Title: PAN2 (PAN2-PAN3 deadenylation complex catalytic subunit PAN2) in Saccharomyces cerevisiae

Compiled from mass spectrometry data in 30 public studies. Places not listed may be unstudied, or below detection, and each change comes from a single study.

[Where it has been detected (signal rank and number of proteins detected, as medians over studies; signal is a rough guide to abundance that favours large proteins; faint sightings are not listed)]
cultured cells: rank 2300 of 3800 (25 studies, middle half 1900 to 2600)

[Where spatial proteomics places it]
cytosol: yeast cells

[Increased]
chromatin fraction of alpha-factor G1-arrested Saccharomyces cerevisiae cells | Zeocin vs untreated, in wild-type cells | 1.4× (n=3)
Saccharomyces cerevisiae BY4741 cells | 2 h glycerol at 37°C vs glucose, wild type | 1.5× (n=4)
whole-cell homogenate of Saccharomyces cerevisiae (strain SSY122) cells grown in SCD medium | 8 mM DTT (2 h) vs untreated | 1.9× (n=3)

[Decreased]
Saccharomyces cerevisiae chemostat cultures at dilution rate 0.2 per hour | nitrogen limitation (C/N 50) vs carbon limitation | 1.3× (n=2)

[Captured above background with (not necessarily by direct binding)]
cytosol fraction of Saccharomyces cerevisiae enriched for sterol-binding proteins, captured with photoreactive clickable cholesterol | UV-crosslinked photoreactive cholesterol pull-down vs non-crosslinked control | 2.1× (n=4)
streptavidin pull-downs of desthiobiotin-labeled proteins from Saccharomyces cerevisiae cells | DestniID-Odc1 proximity labeling vs empty-vector control | quantified only in DestniID-Odc1 (n=3)